Mus musculus Huwe1 (E3 ubiquitin-protein ligase HUWE1) (entries 1 to 242 of 485)

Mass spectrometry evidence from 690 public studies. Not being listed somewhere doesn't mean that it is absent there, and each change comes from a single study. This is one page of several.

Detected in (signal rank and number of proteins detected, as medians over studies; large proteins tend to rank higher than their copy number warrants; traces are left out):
  MH22a cells	no. 14 of 6300 (1 study)
  embryo head	no. 61 of 7400 (1 study)
  ML-1 cells	no. 77 of 7000 (1 study)
  spermatocytes	no. 120 of 7000 (1 study)
  cortical neurons (Mus musculus with West Nile virus)	no. 130 of 4800 (1 study)
  activated CD4+ T cells	no. 180 of 4600 (2 studies, 140 to 220)
  LLC cells	no. 210 of 5500 (1 study)
  lymph node T cells	no. 250 of 7000 (1 study)
  NSC-34 cells	no. 240 of 6300 (1 study)
  spermatogonia	no. 240 of 5900 (2 studies, 200 to 280)
  neocortex	no. 240 of 5100 (1 study)
  thalamus	no. 330 of 8800 (1 study)
  N9 microglia	no. 310 of 6300 (1 study)
  mini-oocytes	no. 320 of 6000 (1 study)
  anterior presomitic mesoderm	no. 370 of 7500 (1 study)
  posterior presomitic mesoderm	no. 370 of 7400 (1 study)
  somites	no. 380 of 7500 (1 study)
  spinal cord neural stem cells	no. 340 of 5400 (1 study)
  cortical astrocytes	no. 370 of 6500 (1 study)
  subcutaneous adipose tissue	no. 450 of 8700 (1 study)
  visceral adipose tissue	no. 520 of 8700 (1 study)
  Th2 cells	no. 470 of 7200 (2 studies, 400 to 550)
  head	no. 450 of 5800 (1 study)
  gastruloids	no. 430 of 5000 (1 study)
  B16-F10 cells	no. 540 of 7400 (1 study)
  blood progenitor cells	no. 580 of 8300 (1 study)
  muscle satellite cells	no. 330 of 2700 (1 study)
  Ba/F3 cells	no. 460 of 4900 (3 studies, 270 to 550)
  AML cells	no. 490 of 5600 (1 study)
  late 1-cell embryo	no. 480 of 5200 (2 studies, 370 to 580)
  embryo	no. 490 of 5400 (2 studies, 420 to 570)
  glomeruli	no. 670 of 9700 (1 study)
  LM3 cells	no. 530 of 5800 (1 study)
  distal colon	no. 550 of 6000 (1 study)
  late 2-cell embryo	no. 530 of 5200 (2 studies, 440 to 620)
  pancreas	no. 620 of 7000 (3 studies, 210 to 1600)
  B16 cells	no. 550 of 5600 (1 study)
  liver sinusoidal endothelial cells	no. 600 of 6500 (1 study)
  proximal colon	no. 580 of 5900 (1 study)
  alveolar type 2 cells	no. 460 of 3700 (1 study)
  MII oocytes	no. 550 of 5200 (3 studies, 360 to 560)
  E0771 cells	no. 590 of 6000 (1 study)
  activated B cells	no. 680 of 7800 (2 studies, 640 to 720)
  ileum	no. 610 of 6100 (1 study)
  prefrontal cortex	no. 590 of 5600 (4 studies, 370 to 1200)
  naive CD8+ T cells	no. 550 of 4700 (2 studies, 420 to 670)
  diaphragm	no. 630 of 6100 (1 study)
  colon epithelial cells	no. 620 of 5800 (4 studies, 280 to 1600)
  8-cell embryo	no. 530 of 3900 (2 studies, 440 to 610)
  tenocytes	no. 680 of 6200 (1 study)
  lung fibroblasts	no. 730 of 7100 (1 study)
  forebrain	no. 770 of 7600 (1 study)
  cardiomyocytes	no. 660 of 5500 (3 studies, 550 to 2700)
  NIH-3T3 cells	no. 630 of 4900 (7 studies, 430 to 1600)
  iKras PDAC cells	no. 660 of 5100 (1 study)
  preosteoclasts	no. 690 of 5600 (1 study)
  medial prefrontal cortex	no. 460 of 2400 (1 study)
  reticulocytes	no. 420 of 2000 (1 study)
  KPK cells	no. 580 of 3700 (1 study)
  spinal cord stem cell cultures	no. 670 of 4900 (1 study)
  induced regulatory T cells	no. 590 of 3800 (1 study)
  spinal cord macrophages	no. 880 of 8400 (1 study)
  4-cell embryo	no. 590 of 3600 (2 studies, 460 to 720)
  marginal zone B cells	no. 700 of 4900 (1 study)
  fibroblasts	no. 800 of 6400 (2 studies, 700 to 900)
  splenic marginal zone B cells	no. 700 of 4900 (1 study)
  colon (Mus musculus with Citrobacter rodentium)	no. 690 of 4700 (1 study)
  naive CD4+ T cells	no. 600 of 3500 (4 studies, 300 to 1900)
  bone marrow pro/pre-B cells	no. 660 of 4200 (1 study)
  sperm	no. 660 of 4200 (3 studies, 500 to 890)
  MutuDC cells	no. 820 of 6400 (1 study)
  CLU177 cells	no. 660 of 4100 (1 study)
  2-cell embryo	no. 500 of 2200 (1 study)
  cancer-associated fibroblasts	no. 780 of 5500 (1 study)
  cytotoxic T cells	no. 860 of 6600 (5 studies, 850 to 950)
  MIN6 cells	no. 800 of 5600 (2 studies, 620 to 980)
  oocytes	no. 500 of 2000 (7 studies, 300 to 1100)
  embryonic cerebral cortex	no. 860 of 6200 (2 studies, 460 to 1300)
  lung tumor	no. 790 of 5000 (2 studies, 370 to 1200)
  full-grown oocytes	no. 630 of 3200 (2 studies, 620 to 650)
  kidney medullary cells	no. 740 of 4200 (1 study)
  spleen B cells	no. 880 of 5900 (2 studies, 840 to 910)
  heart infarct border zone	no. 620 of 2900 (1 study)
  heart left ventricle	no. 780 of 4600 (4 studies, 240 to 1600)
  germinal vesicle oocytes	no. 710 of 3800 (2 studies, 660 to 760)
  activated splenocytes	no. 830 of 5000 (1 study)
  embryonic stem cells	no. 830 of 5000 (25 studies, middle half 370 to 1300)
  skin fibroblasts	no. 870 of 5400 (1 study)
  Th17 cells	no. 830 of 4600 (2 studies, 440 to 1200)
  quadriceps muscle	no. 850 of 4700 (2 studies, 710 to 980)
  morula	no. 740 of 3500 (2 studies, 510 to 970)
  T cells	no. 980 of 6100 (3 studies, 850 to 1900)
  blastocyst	no. 820 of 4300 (4 studies, 470 to 1200)
  Pfa1 cells	no. 800 of 4100 (1 study)
  podocytes	no. 940 of 5500 (2 studies, 800 to 1100)
  kidney glomerulus	no. 1200 of 8800 (1 study)
  cortex	no. 840 of 4200 (3 studies, 520 to 1300)
  pluripotent stem cells	no. 1100 of 7000 (1 study)
  liver endothelial cells	no. 850 of 4100 (1 study)
  bEnd.3 cells	no. 970 of 5300 (2 studies, 610 to 1300)
  colon epithelium (Mus musculus with Citrobacter rodentium)	no. 1100 of 6300 (1 study)
  NCU10K cells	no. 820 of 3600 (1 study)
  testis	no. 1000 of 5500 (8 studies, middle half 680 to 1800)
  neural retina	no. 1100 of 6200 (2 studies, 820 to 1400)
  striatum	no. 1100 of 5700 (7 studies, 220 to 2500)
  Hoxb8-FL cells	no. 740 of 2600 (1 study)
  neural progenitor cells	no. 980 of 4600 (2 studies, 550 to 1400)
  retinal progenitor cells	no. 1000 of 4700 (1 study)
  cortico-hippocampal neurons	no. 890 of 3800 (1 study)
  MPC3 cells	no. 730 of 2500 (1 study)
  lens	no. 810 of 3100 (2 studies, 700 to 920)
  lineage-negative bone marrow cells	no. 930 of 4000 (1 study)
  cortical GFP-negative cells	no. 920 of 3900 (2 studies, 720 to 1100)
  BV-2 cells	no. 1200 of 6100 (4 studies, 360 to 2700)
  retina	no. 980 of 4500 (12 studies, middle half 310 to 1500)
  KP-1 cells	no. 890 of 3600 (1 study)
  preCFU-E bone marrow progenitors	no. 990 of 4400 (1 study)
  tibialis anterior muscle	no. 740 of 2500 (2 studies, 720 to 770)
  dorsal root ganglion	no. 1300 of 7900 (3 studies, 200 to 1900)
  CGR8 cells	no. 1200 of 6000 (1 study)
  cerebral cortex	no. 1100 of 5000 (13 studies, middle half 670 to 1500)
  renal proximal tubule cells	no. 690 of 2000 (1 study)
  skin	no. 1100 of 5100 (2 studies, 640 to 1500)
  alveolar macrophages	no. 970 of 4000 (1 study)
  Neuro-2a cells	no. 1300 of 6900 (3 studies, 1200 to 2700)
  cortical neurons	no. 1100 of 5200 (8 studies, middle half 480 to 1300)
  B cells	no. 1200 of 6000 (3 studies, 75 to 1800)
  preMegE bone marrow progenitors	no. 1000 of 4200 (1 study)
  sciatic nerve	no. 1100 of 5500 (6 studies, 490 to 3100)
  ovary	no. 1300 of 6900 (2 studies, 530 to 2100)
  CD4+ T cells	no. 1300 of 7100 (7 studies, 340 to 2800)
  calvaria	no. 1100 of 4600 (1 study)
  bone marrow monocytes	no. 1100 of 4100 (1 study)
  Hepa 1-6 cells	no. 1500 of 7800 (1 study)
  brain	no. 1200 of 5400 (39 studies, middle half 540 to 1700)
  femur	no. 1300 of 6200 (1 study)
  gastric epithelial cells	no. 1100 of 4400 (1 study)
  neural stem cells	no. 1100 of 4000 (3 studies, 890 to 1500)
  reprogrammed hepatocytes	no. 1000 of 3800 (1 study)
  AML12 cells	no. 1100 of 4100 (3 studies, 800 to 2100)
  midbrain	no. 1200 of 5100 (1 study)
  corpus callosum	no. 1200 of 5100 (2 studies, 820 to 1600)
  cultured hippocampal neurons	no. 1100 of 4400 (1 study)
  forearm bone	no. 1400 of 6400 (1 study)
  pancreatic islets	no. 1300 of 5900 (5 studies, 620 to 2500)
  heart	no. 1100 of 4000 (28 studies, middle half 820 to 1700)
  brown adipose tissue	no. 1200 of 4700 (8 studies, middle half 770 to 2400)
  primary neurons	no. 1700 of 9200 (1 study)
  round spermatids	no. 1400 of 6100 (2 studies, 840 to 1900)
  rectus femoris muscle	no. 900 of 2700 (1 study)
  embryonic fibroblasts	no. 1300 of 5500 (23 studies, middle half 720 to 1600)
  immortalized macrophages	no. 1000 of 3400 (2 studies, 760 to 1300)
  pelvis	no. 1400 of 6100 (1 study)
  RAW264.7 cells	no. 1300 of 5100 (4 studies, 590 to 2000)
  muscle	no. 1100 of 3500 (2 studies, 970 to 1200)
  1-cell embryo	no. 810 of 2000 (2 studies, 620 to 990)
  osteoclasts	no. 1100 of 3400 (1 study)
  bone marrow inflammatory monocytes	no. 1500 of 6700 (1 study)
  spleen	no. 1500 of 6300 (12 studies, middle half 1300 to 1700)
  right atrium	no. 1400 of 5500 (2 studies, 1100 to 1600)
  left atrium	no. 1300 of 5300 (2 studies, 1000 to 1700)
  small intestine	no. 1400 of 6000 (2 studies, 650 to 2200)
  thymus	no. 1700 of 7800 (3 studies, 1600 to 2400)
  dentate gyrus	no. 1200 of 3800 (2 studies, 1000 to 1300)
  C2C12 cells	no. 1500 of 6100 (2 studies, 810 to 2100)
  primary myoblasts	no. 1300 of 5000 (2 studies, 1100 to 1600)
  submandibular gland	no. 1200 of 3900 (1 study)
  paw skin	no. 1600 of 6900 (2 studies, 1300 to 1800)
  IMG microglial cells	no. 1700 of 7700 (2 studies, 1600 to 1700)
  intestinal organoids	no. 1300 of 4600 (3 studies, 580 to 2200)
  3T3-L1 adipocytes	no. 1000 of 3000 (1 study)
  pre-B cells	no. 1100 of 3100 (1 study)
  Hoxb8-derived macrophages	no. 1300 of 4300 (1 study)
  lung	no. 1500 of 6300 (15 studies, middle half 1300 to 1900)
  lung tumor-derived cells	no. 830 of 1800 (1 study)
  glomerulus	no. 1300 of 4200 (5 studies, 1100 to 3500)
  peripheral nerve	no. 1100 of 2900 (1 study)
  olfactory bulb	no. 1200 of 3600 (3 studies, 530 to 1700)
  blood myeloid cells	no. 1500 of 6000 (1 study)
  cortical cultures	no. 1000 of 2700 (2 studies, 560 to 1500)
  glomerular endothelial cells	no. 1300 of 4000 (1 study)
  bone marrow	no. 1600 of 6200 (3 studies, 1400 to 2600)
  cortical projection neurons	no. 760 of 1400 (1 study)
  CD8+ T cells	no. 1600 of 6500 (14 studies, middle half 1100 to 2200)
  triceps brachii muscle	no. 900 of 2000 (1 study)
  thoracic aorta	no. 1800 of 7900 (1 study)
  mesangial cells	no. 1200 of 3500 (1 study)
  mast cells	no. 1600 of 6600 (1 study)
  mammary tumor cells	no. 1100 of 2700 (1 study)
  ventral tegmental area	no. 1200 of 3200 (1 study)
  cardiac endothelial cells	no. 950 of 2100 (1 study)
  pancreatic cancer cells	no. 1700 of 7100 (1 study)
  hippocampus	no. 1400 of 4400 (36 studies, middle half 680 to 2100)
  metaphase II oocytes	no. 840 of 1600 (1 study)
  tail tendon	no. 1000 of 2300 (1 study)
  Pfa1 embryonic fibroblasts	no. 920 of 1900 (1 study)
  kidney	no. 1600 of 5800 (18 studies, middle half 810 to 2100)
  peritoneal mast cells	no. 1500 of 4700 (1 study)
  intestinal crypts	no. 1300 of 3800 (2 studies, 940 to 1700)
  frontal cortex	no. 1600 of 5400 (2 studies, 1300 to 1800)
  sublingual gland	no. 1300 of 3900 (1 study)
  aorta	no. 1500 of 4600 (2 studies, 1200 to 1800)
  small intestine epithelium	no. 1400 of 4200 (2 studies, 790 to 2000)
  hepatoma cells	no. 2000 of 8600 (1 study)
  back skin	no. 1300 of 3600 (1 study)
  colon	no. 1300 of 3400 (11 studies, middle half 1200 to 1600)
  Paneth cells	no. 1500 of 4600 (1 study)
  liver	no. 1600 of 5200 (72 studies, middle half 1100 to 2100)
  Paneth cells (Mus musculus with Salmonella enterica)	no. 1500 of 4600 (1 study)
  brain endothelial cells	no. 1500 of 4300 (5 studies, 1100 to 1900)
  hippocampal neurons	no. 1900 of 7300 (2 studies)
  T-cell blasts	no. 1400 of 4100 (1 study)
  stomach	no. 2000 of 7700 (3 studies, 1700 to 2200)
  intestinal epithelial cells	no. 1900 of 7300 (1 study)
  inhibitory forebrain neurons	no. 1400 of 3800 (1 study)
  spleen T cells	no. 1300 of 3300 (1 study)
  lung adenocarcinoma cells	no. 1700 of 5500 (1 study)
  natural killer cells	no. 1500 of 4600 (1 study)
  hepatocytes	no. 2000 of 7600 (3 studies, 760 to 4000)
  cecum	no. 1500 of 4200 (1 study)
  hypothalamus	no. 1800 of 6200 (6 studies, 1100 to 2100)
  EpH4 cells	no. 970 of 1800 (1 study)
  neuroblastoma tumor	no. 2100 of 8200 (2 studies, 1700 to 2500)
  cardiac outflow tract	no. 1900 of 6200 (1 study)
  muscle stem cells	no. 1800 of 5900 (2 studies, 1500 to 2100)
  mixed forebrain culture	no. 1400 of 3300 (1 study)
  Hoxb8 progenitor cells	no. 1600 of 4800 (1 study)
  hippocampal slice culture	no. 1000 of 1800 (1 study)
  right ventricle	no. 1700 of 4900 (3 studies, 1100 to 2200)
  pericytes	no. 1700 of 5000 (1 study)
  bone marrow-derived dendritic cells	no. 1400 of 3200 (1 study)
  lung neutrophils	no. 1600 of 4200 (1 study)
  skeletal muscle	no. 1500 of 3600 (13 studies, middle half 850 to 1900)
  muscle-tendon junction	no. 1500 of 3400 (1 study)
  bone marrow-derived macrophages	no. 1900 of 5600 (8 studies, middle half 1100 to 2300)
  intestine	no. 2200 of 7600 (3 studies, 1700 to 2300)
  soleus muscle	no. 1800 of 4800 (5 studies, 890 to 2000)
  cerebral microvessels	no. 1200 of 2300 (1 study)
  gastrocnemius muscle	no. 1600 of 3800 (4 studies, 620 to 2400)
  jejunum	no. 1900 of 5400 (3 studies, 1900 to 2100)
  dentate gyrus granule cell layer	no. 1600 of 3700 (1 study)
  large intestine	no. 2200 of 7300 (1 study)